**Tmem179, Transmembrane protein 179 in Mus musculus**

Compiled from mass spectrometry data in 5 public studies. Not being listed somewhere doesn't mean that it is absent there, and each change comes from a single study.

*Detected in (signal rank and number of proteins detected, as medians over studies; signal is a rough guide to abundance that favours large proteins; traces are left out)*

- hypothalamus; no. 3500 of 6700 (2 studies, 3000 to 3900)
- brain; no. 5100 of 8300 (2 studies, 2900 to 7400)

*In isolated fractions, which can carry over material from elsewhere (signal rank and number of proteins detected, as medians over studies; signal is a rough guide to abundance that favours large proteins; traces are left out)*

- brain, extracellular vesicles; no. 900 of 3700 (1 study)

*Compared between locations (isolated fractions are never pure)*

- kidney vs brain [Mus musculus]: 9.2x lower (n=2)
- liver vs brain [Mus musculus]: 12x lower (n=2)